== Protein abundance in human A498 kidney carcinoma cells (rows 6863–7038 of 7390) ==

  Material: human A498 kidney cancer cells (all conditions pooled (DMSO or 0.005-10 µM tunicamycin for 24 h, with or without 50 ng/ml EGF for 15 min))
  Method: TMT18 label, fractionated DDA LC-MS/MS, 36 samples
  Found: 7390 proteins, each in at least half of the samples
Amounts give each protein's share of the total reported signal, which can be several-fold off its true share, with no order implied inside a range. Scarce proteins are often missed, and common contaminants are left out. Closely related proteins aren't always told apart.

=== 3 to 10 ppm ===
ACKR3 (Atypical chemokine receptor 3); ALKBH7 (Alpha-ketoglutarate-dependent dioxygenase alkB homolog 7, mitochondrial); ASPM (Abnormal spindle-like microcephaly-associated protein); ATAD2B (ATPase family AAA domain-containing protein 2B); ATG12 (Ubiquitin-like protein ATG12); ATG2A (Autophagy-related protein 2 homolog A); ATP11B (Phospholipid-transporting ATPase IF); CASTOR2 (Cytosolic arginine sensor for mTORC1 subunit 2); CEP152 (Centrosomal protein of 152 kDa); CTC1 (CST complex subunit CTC1); DERL2/DERL3 (Derlin-2); DGKH (Diacylglycerol kinase eta); DNLZ (DNL-type zinc finger protein); DNMT3B (DNA (cytosine-5)-methyltransferase 3B); FANCA (Fanconi anemia group A protein).
FBXO6 (F-box only protein 6); FITM2 (Acyl-coenzyme A diphosphatase FITM2); GYG2 (Glycogenin-2); HBP1 (HMG box-containing protein 1); HOXC6 (Homeobox protein Hox-C6); IDS (Iduronate 2-sulfatase); IGFBP6 (Insulin-like growth factor-binding protein 6); KMT2B (Histone-lysine N-methyltransferase 2B); MIS18A (Protein Mis18-alpha); NMES1 (Normal mucosa of esophagus-specific gene 1 protein); NTHL1 (Endonuclease III-like protein 1); PANX1 (Pannexin-1); PCYOX1L (Prenylcysteine oxidase 1-like); PHF2 (Lysine-specific demethylase PHF2); PIGQ (Phosphatidylinositol N-acetylglucosaminyltransferase subunit Q).
PIP4P2 (Type 2 phosphatidylinositol 4,5-bisphosphate 4-phosphatase); PLCG2 (1-phosphatidylinositol 4,5-bisphosphate phosphodiesterase gamma-2); PLEKHG4 (Puratrophin-1); POMP (Proteasome maturation protein); PPL (Periplakin); PTPN18 (Tyrosine-protein phosphatase non-receptor type 18); R3HCC1L (Coiled-coil domain-containing protein R3HCC1L); RARA (Retinoic acid receptor alpha); RNF6 (E3 ubiquitin-protein ligase RNF6); RPGRIP1L (Protein fantom); S100A2 (Protein S100-A2); SASS6 (Spindle assembly abnormal protein 6 homolog); SLC16A7 (Monocarboxylate transporter 2); SLC25A19 (Mitochondrial thiamine pyrophosphate carrier); SLC30A9 (Proton-coupled zinc antiporter SLC30A9, mitochondrial).
SLC35B3 (Adenosine 3'-phospho 5'-phosphosulfate transporter 2); SMIM19 (Small integral membrane protein 19); SNTA1 (Alpha-1-syntrophin); SNX14 (Sorting nexin-14); SSX2IP (Afadin- and alpha-actinin-binding protein); STARD5 (StAR-related lipid transfer protein 5); STMN3 (Stathmin-3); TIPIN (TIMELESS-interacting protein); TSPYL1 (Testis-specific Y-encoded-like protein 1); TSR2 (Pre-rRNA-processing protein TSR2 homolog); TTC39B (Tetratricopeptide repeat protein 39B); UNC93B1 (Protein unc-93 homolog B1); USP6NL (USP6 N-terminal-like protein); VGLL4 (Transcription cofactor vestigial-like protein 4); ZNF467 (Zinc finger protein 467).

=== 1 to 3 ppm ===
ALG8 (Dolichyl pyrophosphate Glc1Man9GlcNAc2 alpha-1,3-glucosyltransferase); AP4B1 (AP-4 complex subunit beta-1); BARGIN/SH3BP1 (Bargin); BIRC5 (Baculoviral IAP repeat-containing protein 5); BNC2 (Zinc finger protein basonuclin-2); BTN3A3/BTN3A2 (Butyrophilin subfamily 3 member A3); C18orf32 (UPF0729 protein C18orf32); C2CD4C (C2 calcium-dependent domain-containing protein 4C); CCDC80 (Coiled-coil domain-containing protein 80); CEP112 (Centrosomal protein of 112 kDa); CFAP418 (Cilia- and flagella-associated protein 418); CFAP58 (Cilia- and flagella-associated protein 58); CFH (Complement factor H); CLK2 (Dual specificity protein kinase CLK2); COA8 (Cytochrome c oxidase assembly factor 8); CRIPT (Cysteine-rich PDZ-binding protein); CSAD (Cysteine sulfinic acid decarboxylase); DCAF11 (DDB1- and CUL4-associated factor 11); DDHD1 (Phospholipase DDHD1); DENND2D (DENN domain-containing protein 2D); EPM2AIP1 (EPM2A-interacting protein 1); EXOG (Nuclease EXOG, mitochondrial); FAM168A (Protein FAM168A); FBXO45 (F-box/SPRY domain-containing protein 1); FHIT (Bis(5'-adenosyl)-triphosphatase); FRRS1 (Ferric-chelate reductase 1); FUT8 (Alpha-(1,6)-fucosyltransferase); GCAT (2-amino-3-ketobutyrate coenzyme A ligase, mitochondrial); GNPAT (Dihydroxyacetone phosphate acyltransferase).
GPAT3 (Glycerol-3-phosphate acyltransferase 3); HINT3 (Adenosine 5'-monophosphoramidase HINT3); HIVEP2 (Transcription factor HIVEP2); IDNK (Probable gluconokinase); IKBKE (Inhibitor of nuclear factor kappa-B kinase subunit epsilon); IL6ST (Interleukin-6 receptor subunit beta); INHBB (Inhibin beta B chain); IQSEC1 (IQ motif and SEC7 domain-containing protein 1); IRF7 (Interferon regulatory factor 7); IRS1 (Insulin receptor substrate 1); ITPKB (Inositol-trisphosphate 3-kinase B); JMJD8 (JmjC domain-containing protein 8); KDM5A (Lysine-specific demethylase 5A); KLHL8 (Kelch-like protein 8); LIG4 (DNA ligase 4); LTO1 (Protein LTO1 homolog); MED9 (Mediator of RNA polymerase II transcription subunit 9); MFSD6 (Major facilitator superfamily domain-containing protein 6); MPLKIP (M-phase-specific PLK1-interacting protein); MYO1G (Unconventional myosin-Ig); N4BP2 (NEDD4-binding protein 2); NCBP2AS2 (Protein NCBP2AS2); NEMP1 (Nuclear envelope integral membrane protein 1); NHEJ1 (Non-homologous end-joining factor 1); NOTCH1 (Neurogenic locus notch homolog protein 1); PANK3 (Pantothenate kinase 3); PCSK6 (Proprotein convertase subtilisin/kexin type 6); PDK1 ([Pyruvate dehydrogenase (acetyl-transferring)] kinase isozyme 1, mitochondrial); PDK2 ([Pyruvate dehydrogenase (acetyl-transferring)] kinase isozyme 2, mitochondrial).
PHF12 (PHD finger protein 12); PHLDB3 (Pleckstrin homology-like domain family B member 3); PIMREG (Protein PIMREG); PITPNM3 (Membrane-associated phosphatidylinositol transfer protein 3); PLA2G4A (Cytosolic phospholipase A2); PLEKHN1 (Pleckstrin homology domain-containing family N member 1); PLXNA3 (Plexin-A3); POLR2F (DNA-directed RNA polymerases I, II, and III subunit RPABC2); POMT1 (Protein O-mannosyl-transferase 1); PSEN1 (Presenilin-1); PUSL1 (tRNA pseudouridine synthase-like 1); RAB11FIP4 (Rab11 family-interacting protein 4); RAB3D (Ras-related protein Rab-3D); RAD51C (DNA repair protein RAD51 homolog 3); RAP2A (Ras-related protein Rap-2a); RASSF6 (Ras association domain-containing protein 6); REEP6 (Receptor expression-enhancing protein 6); REST (RE1-silencing transcription factor); RFFL (E3 ubiquitin-protein ligase rififylin); RHBDF1 (Inactive rhomboid protein 1); RNF10 (E3 ubiquitin-protein ligase RNF10); RNF187 (E3 ubiquitin-protein ligase RNF187); RPS6KB2 (Ribosomal protein S6 kinase beta-2); RYR1 (Ryanodine receptor 1); SAMD1 (Sterile alpha motif domain-containing protein 1); SIPA1L2 (Signal-induced proliferation-associated 1-like protein 2); SLC5A3 (Sodium/myo-inositol cotransporter); SLC9A7 (Sodium/hydrogen exchanger 7); SLC9A9 (Sodium/hydrogen exchanger 9).
SNX24 (Sorting nexin-24); SOWAHD (Ankyrin repeat domain-containing protein SOWAHD); SPRYD3 (SPRY domain-containing protein 3); SULF2 (Extracellular sulfatase Sulf-2); SVIP (Small VCP/p97-interacting protein); TAGLN (Transgelin); TBC1D14 (TBC1 domain family member 14); TMEM51 (Transmembrane protein 51); TRAF3 (TNF receptor-associated factor 3); TRAF3IP2 (E3 ubiquitin ligase TRAF3IP2); UBXN2B (UBX domain-containing protein 2B); UGCG (Ceramide glucosyltransferase); UMAD1 (UBAP1-MVB12-associated (UMA)-domain containing protein 1); USP11 (Ubiquitin carboxyl-terminal hydrolase 11); VASN (Vasorin); VEZT (Vezatin); WDR24 (GATOR2 complex protein WDR24); WDR45 (WD repeat domain phosphoinositide-interacting protein 4); YDJC (Carbohydrate deacetylase); YIPF5 (Protein YIPF5); YRDC (Threonylcarbamoyl-AMP synthase); ZBTB14 (Zinc finger and BTB domain-containing protein 14); ZDHHC24 (Probable palmitoyltransferase ZDHHC24); ZNF516/ZNF536 (Zinc finger protein 516); ZNF574 (Zinc finger protein 574); ZNF581 (Zinc finger protein 581); ZNF689 (Zinc finger protein 689); ZNF777 (Zinc finger protein 777); ZNHIT2 (Zinc finger HIT domain-containing protein 2).